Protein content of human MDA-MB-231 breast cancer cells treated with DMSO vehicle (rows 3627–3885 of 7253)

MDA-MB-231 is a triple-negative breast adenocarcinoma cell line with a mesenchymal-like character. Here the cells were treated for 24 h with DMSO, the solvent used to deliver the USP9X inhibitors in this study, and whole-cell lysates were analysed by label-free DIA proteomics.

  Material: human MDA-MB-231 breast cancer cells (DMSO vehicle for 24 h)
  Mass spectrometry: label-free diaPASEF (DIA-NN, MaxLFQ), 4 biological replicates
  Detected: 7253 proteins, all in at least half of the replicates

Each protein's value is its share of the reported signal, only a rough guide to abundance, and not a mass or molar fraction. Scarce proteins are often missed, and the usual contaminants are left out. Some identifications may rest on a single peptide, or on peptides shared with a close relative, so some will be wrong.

rank,symbol,protein_id,protein_name,abundance (ppm)
3627,CETN2,P41208,Centrin-2,36
3628,SMPD4,Q9NXE4,Sphingomyelin phosphodiesterase 4,36
3629,ACSL5,Q9ULC5,Long-chain-fatty-acid--CoA ligase 5,36
3630,MORF4L1,Q9UBU8,Mortality factor 4-like protein 1,36
3631,CRYZL1,O95825,Quinone oxidoreductase-like protein 1,36
3632,UAP1L1,Q3KQV9,UDP-N-acetylhexosamine pyrophosphorylase-like protein 1,36
3633,AATF,Q9NY61,Protein AATF,36
3634,INPP4A,Q96PE3,Inositol polyphosphate-4-phosphatase type I A,36
3635,COMMD2,Q86X83,COMM domain-containing protein 2,36
3636,RMC1,Q96DM3,Regulator of MON1-CCZ1 complex,36
3637,MRPL2,Q5T653,Large ribosomal subunit protein uL2m,36
3638,NEK4,P51957,Serine/threonine-protein kinase Nek4,36
3639,RBFOX2,O43251,RNA binding protein fox-1 homolog 2,36
3640,GCFC2,P16383,Intron Large complex component GCFC2,36
3641,SLX9,Q9NSI2,Ribosome biogenesis protein SLX9 homolog,36
3642,AKR1E2,Q96JD6,"1,5-anhydro-D-fructose reductase",36
3643,POLD3,Q15054,DNA polymerase delta subunit 3,36
3644,HPF1,Q9NWY4,Histone PARylation factor 1,36
3645,MCUR1,Q96AQ8,Mitochondrial calcium uniporter regulator 1,36
3646,NR2C2AP,Q86WQ0,Nuclear receptor 2C2-associated protein,36
3647,AAK1,Q2M2I8,AP2-associated protein kinase 1,36
3648,TRPC4,Q9UBN4,Short transient receptor potential channel 4,36
3649,SEL1L,Q9UBV2,Protein sel-1 homolog 1,36
3650,DBI,P07108,Acyl-CoA-binding protein,36
3651,SPRY4,Q9C004,Protein sprouty homolog 4,36
3652,DCTN6,O00399,Dynactin subunit 6,36
3653,DBR1,Q9UK59,Lariat debranching enzyme,36
3654,BCAP29,Q9UHQ4,B-cell receptor-associated protein 29,36
3655,ALG1,Q9BT22,Chitobiosyldiphosphodolichol beta-mannosyltransferase,36
3656,ALMS1,Q8TCU4,Centrosome-associated protein ALMS1,36
3657,FAHD2A,Q96GK7,"Oxaloacetate tautomerase FAHD2A, mitochondrial",36
3658,MRPL49,Q13405,Large ribosomal subunit protein mL49,36
3659,ASCC2,Q9H1I8,Activating signal cointegrator 1 complex subunit 2,36
3660,RTL8C,A6ZKI3,Retrotransposon Gag-like protein 8C,36
3661,UBIAD1,Q9Y5Z9,UbiA prenyltransferase domain-containing protein 1,36
3662,HNMT,P50135,Histamine N-methyltransferase,35
3663,FTO,Q9C0B1,Alpha-ketoglutarate-dependent dioxygenase FTO,35
3664,MSMO1,Q15800,Methylsterol monooxygenase 1,35
3665,PIP4K2B,P78356,Phosphatidylinositol 5-phosphate 4-kinase type-2 beta,35
3666,ECT2,Q9H8V3,Protein ECT2,35
3667,RPRD2,Q5VT52,Regulation of nuclear pre-mRNA domain-containing protein 2,35
3668,EPN2,O95208,Epsin-2,35
3669,UBL4A,P11441,Ubiquitin-like protein 4A,35
3670,GTF2E2,P29084,Transcription initiation factor IIE subunit beta,35
3671,TRMT2A,Q8IZ69,tRNA (uracil-5-)-methyltransferase homolog A,35
3672,ROMO1,P60602,Reactive oxygen species modulator 1,35
3673,BAZ1A,Q9NRL2,Bromodomain adjacent to zinc finger domain protein 1A,35
3674,ECI1,P42126,"Enoyl-CoA delta isomerase 1, mitochondrial",35
3675,TAP2/ABCB10/ABCB8,Q03519,Antigen peptide transporter 2,35
3676,USP13,Q92995,Ubiquitin carboxyl-terminal hydrolase 13,35
3677,WDR55,Q9H6Y2,WD repeat-containing protein 55,35
3678,TRIM33,Q9UPN9,E3 ubiquitin-protein ligase TRIM33,35
3679,DNAJC19,Q96DA6,Mitochondrial import inner membrane translocase subunit TIM14,35
3680,SH3BP4,Q9P0V3,SH3 domain-binding protein 4,35
3681,CORO7,P57737,Coronin-7,35
3682,RRP8,O43159,Ribosomal RNA-processing protein 8,35
3683,FNTA,P49354,Protein farnesyltransferase/geranylgeranyltransferase type-1 subunit alpha,35
3684,EML2,O95834,Echinoderm microtubule-associated protein-like 2,35
3685,PTPRG,P23470,Receptor-type tyrosine-protein phosphatase gamma,35
3686,FADS2,O95864,Acyl-CoA 6-desaturase,35
3687,TSPAN6,O43657,Tetraspanin-6,35
3688,ATAD2,Q6PL18,ATPase family AAA domain-containing protein 2,35
3689,CNOT9,Q92600,CCR4-NOT transcription complex subunit 9,35
3690,EOGT,Q5NDL2,EGF domain-specific O-linked N-acetylglucosamine transferase,35
3691,NME7,Q9Y5B8,Nucleoside diphosphate kinase homolog 7,35
3692,SMC5,Q8IY18,Structural maintenance of chromosomes protein 5,35
3693,RPS6KA5/RPS6KA4,O75582,Ribosomal protein S6 kinase alpha-5,35
3694,NUP35,Q8NFH5,Nucleoporin NUP35,35
3695,WDR48,Q8TAF3,WD repeat-containing protein 48,35
3696,RAB38/RAB32,P57729,Ras-related protein Rab-38,35
3697,HEXA,P06865,Beta-hexosaminidase subunit alpha,35
3698,BRCC3,P46736,Lys-63-specific deubiquitinase BRCC36,35
3699,ARHGEF6,Q15052,Rho guanine nucleotide exchange factor 6,35
3700,LRWD1,Q9UFC0,Leucine-rich repeat and WD repeat-containing protein 1,35
3701,ERRFI1,Q9UJM3,ERBB receptor feedback inhibitor 1,35
3702,NCOR2,Q9Y618,Nuclear receptor corepressor 2,35
3703,WARS2,Q9UGM6,"Tryptophan--tRNA ligase, mitochondrial",35
3704,HYPK,Q9NX55,Huntingtin-interacting protein K,35
3705,PLXNA1,Q9UIW2,Plexin-A1,35
3706,SAP130,Q9H0E3,Histone deacetylase complex subunit SAP130,35
3707,METTL3,Q86U44,N(6)-adenosine-methyltransferase catalytic subunit METTL3,35
3708,EHBP1L1/EHBP1,Q8N3D4,EH domain-binding protein 1-like protein 1,35
3709,TARS2,Q9BW92,"Threonine--tRNA ligase, mitochondrial",35
3710,LSM14B,Q9BX40,Protein LSM14 homolog B,35
3711,ASCC3,Q8N3C0,Activating signal cointegrator 1 complex subunit 3,35
3712,TACSTD2,P09758,Tumor-associated calcium signal transducer 2,35
3713,POP5,Q969H6,Ribonuclease P/MRP protein subunit POP5,35
3714,STRN,O43815,Striatin,35
3715,MED27,Q6P2C8,Mediator of RNA polymerase II transcription subunit 27,35
3716,RXRA/RXRB,P19793,Retinoic acid receptor RXR-alpha,35
3717,F11R,Q9Y624,Junctional adhesion molecule A,35
3718,BCL10,O95999,B-cell lymphoma/leukemia 10,35
3719,RMI2,Q96E14,RecQ-mediated genome instability protein 2,35
3720,CTDP1,Q9Y5B0,RNA polymerase II subunit A C-terminal domain phosphatase,35
3721,MKRN2,Q9H000,E3 ubiquitin-protein ligase makorin-2,34
3722,MFN2/MFN1,O95140,Mitofusin-2,34
3723,MT-ND5,P03915,NADH-ubiquinone oxidoreductase chain 5,34
3724,PBRM1,Q86U86,Protein polybromo-1,34
3725,MMTAG2,Q9BU76,Multiple myeloma tumor-associated protein 2,34
3726,MAP2K4,P45985,Dual specificity mitogen-activated protein kinase kinase 4,34
3727,POLR3C,Q9BUI4,DNA-directed RNA polymerase III subunit RPC3,34
3728,TCEAL4,Q96EI5,Transcription elongation factor A protein-like 4,34
3729,TSEN34,Q9BSV6,tRNA-splicing endonuclease subunit Sen34,34
3730,HMGA2,P52926,High mobility group protein HMGI-C,34
3731,RBMS1/RBMS3,P29558,"RNA-binding motif, single-stranded-interacting protein 1",34
3732,INTS3,Q68E01,Integrator complex subunit 3,34
3733,PGM5,Q15124,Phosphoglucomutase-like protein 5,34
3734,AKAP1,Q92667,"A-kinase anchor protein 1, mitochondrial",34
3735,REEP4,Q9H6H4,Receptor expression-enhancing protein 4,34
3736,RAB11FIP1,Q6WKZ4,Rab11 family-interacting protein 1,34
3737,SCLY,Q96I15,Selenocysteine lyase,34
3738,DNTTIP1,Q9H147,Deoxynucleotidyltransferase terminal-interacting protein 1,34
3739,MCRIP1,C9JLW8,Mapk-regulated corepressor-interacting protein 1,34
3740,BUB1B,O60566,Mitotic checkpoint serine/threonine-protein kinase BUB1 beta,34
3741,SETD3,Q86TU7,Actin-histidine N-methyltransferase,34
3742,GRAMD1C,Q8IYS0,Protein Aster-C,34
3743,EXOC8,Q8IYI6,Exocyst complex component 8,34
3744,TRADD,Q15628,Tumor necrosis factor receptor type 1-associated DEATH domain protein,34
3745,CRTC1,Q6UUV9,CREB-regulated transcription coactivator 1,34
3746,CENPU,Q71F23,Centromere protein U,34
3747,ATG7,O95352,Ubiquitin-like modifier-activating enzyme ATG7,34
3748,SCAMP4,Q969E2,Secretory carrier-associated membrane protein 4,34
3749,TGFBR1,P36897,TGF-beta receptor type-1,34
3750,GPAA1,O43292,GPI-anchor transamidase component GPAA1,34
3751,ADGB,Q8N7X0,Androglobin,34
3752,TMEM115,Q12893,Transmembrane protein 115,34
3753,CAV2,P51636,Caveolin-2,34
3754,PLEKHB2,Q96CS7,Pleckstrin homology domain-containing family B member 2,34
3755,RIDA,P52758,2-iminobutanoate/2-iminopropanoate deaminase,34
3756,MIA2,Q96PC5,Melanoma inhibitory activity protein 2,34
3757,EZH2,Q15910,Histone-lysine N-methyltransferase EZH2,34
3758,CYB561D2,O14569,Transmembrane reductase CYB561D2,34
3759,MAX,P61244,Protein max,34
3760,AK3,Q9UIJ7,"GTP:AMP phosphotransferase AK3, mitochondrial",34
3761,RPUSD3,Q6P087,Mitochondrial mRNA pseudouridine synthase RPUSD3,34
3762,HTT,P42858,Huntingtin,34
3763,ELP5,Q8TE02,Elongator complex protein 5,34
3764,RPP25L,Q8N5L8,Ribonuclease P protein subunit p25-like protein,34
3765,MRPL51,Q4U2R6,Large ribosomal subunit protein mL51,34
3766,PIGK,Q92643,GPI-anchor transamidase,34
3767,RAB3D/RAP1B/RAP1A,O95716,Ras-related protein Rab-3D,34
3768,LIMD2/LIMA1,Q9BT23,LIM domain-containing protein 2,34
3769,KIF13B,Q9NQT8,Kinesin-like protein KIF13B,34
3770,NUDT2,P50583,Bis(5'-nucleosyl)-tetraphosphatase [asymmetrical],34
3771,POU2F1,P14859,"POU domain, class 2, transcription factor 1",34
3772,RABL3,Q5HYI8,Rab-like protein 3,34
3773,WTAP,Q15007,Pre-mRNA-splicing regulator WTAP,34
3774,SNX9,Q9Y5X1,Sorting nexin-9,34
3775,MALT1,Q9UDY8,Mucosa-associated lymphoid tissue lymphoma translocation protein 1,34
3776,ELP6,Q0PNE2,Elongator complex protein 6,34
3777,TFB1M,Q8WVM0,"Dimethyladenosine transferase 1, mitochondrial",34
3778,CHAF1B,Q13112,Chromatin assembly factor 1 subunit B,34
3779,PARD6B,Q9BYG5,Partitioning defective 6 homolog beta,34
3780,POLR2C,P19387,DNA-directed RNA polymerase II subunit RPB3,34
3781,SLC39A10,Q9ULF5,Zinc transporter ZIP10,34
3782,OCLN,Q16625,Occludin,34
3783,SNX24,Q9Y343,Sorting nexin-24,34
3784,JUN,P05412,Transcription factor Jun,33
3785,MYO1E,Q12965,Unconventional myosin-Ie,33
3786,HEBP2,Q9Y5Z4,Heme-binding protein 2,33
3787,PPP1R9B,Q96SB3,Neurabin-2,33
3788,ANAPC5,Q9UJX4,Anaphase-promoting complex subunit 5,33
3789,ELMOD2,Q8IZ81,ELMO domain-containing protein 2,33
3790,MARCHF5,Q9NX47,E3 ubiquitin-protein ligase MARCHF5,33
3791,CD68,P34810,Macrosialin,33
3792,NDUFB5,O43674,"NADH dehydrogenase [ubiquinone] 1 beta subcomplex subunit 5, mitochondrial",33
3793,TFIP11,Q9UBB9,Tuftelin-interacting protein 11,33
3794,NCOR1,O75376,Nuclear receptor corepressor 1,33
3795,MMAB,Q96EY8,Corrinoid adenosyltransferase MMAB,33
3796,CEP55,Q53EZ4,Centrosomal protein of 55 kDa,33
3797,GNB1L,Q9BYB4,Guanine nucleotide-binding protein subunit beta-like protein 1,33
3798,UGCG,Q16739,Ceramide glucosyltransferase,33
3799,SNTB1,Q13884,Beta-1-syntrophin,33
3800,SCD5,Q86SK9,Stearoyl-CoA desaturase 5,33
3801,GGA1,Q9UJY5,ADP-ribosylation factor-binding protein GGA1,33
3802,ROR1,Q01973,Inactive tyrosine-protein kinase transmembrane receptor ROR1,33
3803,LRBA,P50851,Lipopolysaccharide-responsive and beige-like anchor protein,33
3804,MOCS2,O96007,Molybdopterin synthase catalytic subunit,33
3805,CTTNBP2NL,Q9P2B4,CTTNBP2 N-terminal-like protein,33
3806,BCL7C,Q8WUZ0,B-cell CLL/lymphoma 7 protein family member C,33
3807,SMARCAD1,Q9H4L7,SWI/SNF-related matrix-associated actin-dependent regulator of chromatin subfamily A containing DEAD/H box 1,33
3808,TRIM26,Q12899,Tripartite motif-containing protein 26,33
3809,USP4/USP15,Q13107,Ubiquitin carboxyl-terminal hydrolase 4,33
3810,DUS3L,Q96G46,tRNA-dihydrouridine(47) synthase [NAD(P)(+)]-like,33
3811,ZWILCH,Q9H900,Protein zwilch homolog,33
3812,MNAT1,P51948,CDK-activating kinase assembly factor MAT1,33
3813,CSGALNACT2,Q8N6G5,Chondroitin sulfate N-acetylgalactosaminyltransferase 2,33
3814,ITPK1,Q13572,Inositol-tetrakisphosphate 1-kinase,33
3815,MED14,O60244,Mediator of RNA polymerase II transcription subunit 14,33
3816,SUN2,Q9UH99,SUN domain-containing protein 2,33
3817,MZT2B/MZT2A,Q6NZ67,Mitotic-spindle organizing protein 2B,33
3818,FRMD6,Q96NE9,FERM domain-containing protein 6,33
3819,PPT2,Q9UMR5,Lysosomal thioesterase PPT2,33
3820,PLAT,P00750,Tissue-type plasminogen activator,33
3821,HSDL1,Q3SXM5,Inactive hydroxysteroid dehydrogenase-like protein 1,33
3822,PAAF1,Q9BRP4,Proteasomal ATPase-associated factor 1,33
3823,SHTN1,A0MZ66,Shootin-1,33
3824,MSTO1,Q9BUK6,Protein misato homolog 1,33
3825,TEX10,Q9NXF1,Testis-expressed protein 10,33
3826,GSK3B,P49841,Glycogen synthase kinase-3 beta,33
3827,TMBIM1,Q969X1,Protein lifeguard 3,33
3828,LAMB2,P55268,Laminin subunit beta-2,33
3829,FAHD2B/FAHD2A,Q6P2I3,"Oxaloacetate tautomerase FAHD2B, mitochondrial",33
3830,C1GALT1,Q9NS00,Glycoprotein-N-acetylgalactosamine 3-beta-galactosyltransferase 1,33
3831,DHRS1,Q96LJ7,Dehydrogenase/reductase SDR family member 1,33
3832,DHX8,Q14562,ATP-dependent RNA helicase DHX8,33
3833,TACC2,O95359,Transforming acidic coiled-coil-containing protein 2,33
3834,JUND,P17535,Transcription factor JunD,33
3835,RAF1/ARAF/BRAF,P04049,RAF proto-oncogene serine/threonine-protein kinase,33
3836,ADD3,Q9UEY8,Gamma-adducin,33
3837,HVCN1,Q96D96,Voltage-gated hydrogen channel 1,33
3838,OS9,Q13438,Protein OS-9,33
3839,VTI1A,Q96AJ9,Vesicle transport through interaction with t-SNAREs homolog 1A,33
3840,FHL3,Q13643,Four and a half LIM domains protein 3,33
3841,ARMCX1,Q9P291,Armadillo repeat-containing X-linked protein 1,33
3842,MTFR1L,Q9H019,Mitochondrial fission regulator 1-like,33
3843,RCL1,Q9Y2P8,RNA 3'-terminal phosphate cyclase-like protein,33
3844,VPS33A,Q96AX1,Vacuolar protein sorting-associated protein 33A,33
3845,TM9SF1,O15321,Transmembrane 9 superfamily member 1,33
3846,USE1,Q9NZ43,Vesicle transport protein USE1,33
3847,PYCR3,Q53H96,Pyrroline-5-carboxylate reductase 3,33
3848,ANAPC2,Q9UJX6,Anaphase-promoting complex subunit 2,33
3849,DYNLT1,P63172,Dynein light chain Tctex-type 1,33
3850,CDYL,Q9Y232,Chromodomain Y-like protein,33
3851,TRIQK,Q629K1,Triple QxxK/R motif-containing protein,32
3852,ALAD,P13716,Delta-aminolevulinic acid dehydratase,32
3853,UFSP2,Q9NUQ7,Ufm1-specific protease 2,32
3854,RNF2,Q99496,E3 ubiquitin-protein ligase RING2,32
3855,GTF2H4,Q92759,General transcription factor IIH subunit 4,32
3856,TATDN1,Q6P1N9,Deoxyribonuclease TATDN1,32
3857,TMX4,Q9H1E5,Thioredoxin-related transmembrane protein 4,32
3858,DOCK9,Q9BZ29,Dedicator of cytokinesis protein 9,32
3859,UBFD1,O14562,Ubiquitin domain-containing protein UBFD1,32
3860,CTDSPL2,Q05D32,CTD small phosphatase-like protein 2,32
3861,APH1A,Q96BI3,Gamma-secretase subunit APH-1A,32
3862,ZFAND1,Q8TCF1,AN1-type zinc finger protein 1,32
3863,PEA15,Q15121,Astrocytic phosphoprotein PEA-15,32
3864,LTN1,O94822,E3 ubiquitin-protein ligase listerin,32
3865,WDR33,Q9C0J8,pre-mRNA 3' end processing protein WDR33,32
3866,MORC2,Q9Y6X9,ATPase MORC2,32
3867,LRRC8A,Q8IWT6,Volume-regulated anion channel subunit LRRC8A,32
3868,SYNJ2,O15056,Synaptojanin-2,32
3869,PRKAB1,Q9Y478,5'-AMP-activated protein kinase subunit beta-1,32
3870,VEZF1,Q14119,Vascular endothelial zinc finger 1,32
3871,ORC4,O43929,Origin recognition complex subunit 4,32
3872,ARL6IP1,Q15041,ADP-ribosylation factor-like protein 6-interacting protein 1,32
3873,WWP2/ITCH/WWP1,O00308,NEDD4-like E3 ubiquitin-protein ligase WWP2,32
3874,ITPRID2,P28290,Protein ITPRID2,32
3875,TMEM179B,Q7Z7N9,Transmembrane protein 179B,32
3876,TEAD1,P28347,Transcriptional enhancer factor TEF-1,32
3877,DVL2,O14641,Segment polarity protein dishevelled homolog DVL-2,32
3878,UBE2G2,P60604,Ubiquitin-conjugating enzyme E2 G2,32
3879,EXT1,Q16394,Exostosin-1,32
3880,SMAP,O00193,Small acidic protein,32
3881,BRMS1L,Q5PSV4,Breast cancer metastasis-suppressor 1-like protein,32
3882,CCNH,P51946,Cyclin-H,32
3883,RHOT2,Q8IXI1,Mitochondrial Rho GTPase 2,32
3884,SCFD2,Q8WU76,Sec1 family domain-containing protein 2,32
3885,POM121C/POM121,A8CG34,Nuclear envelope pore membrane protein POM 121C,32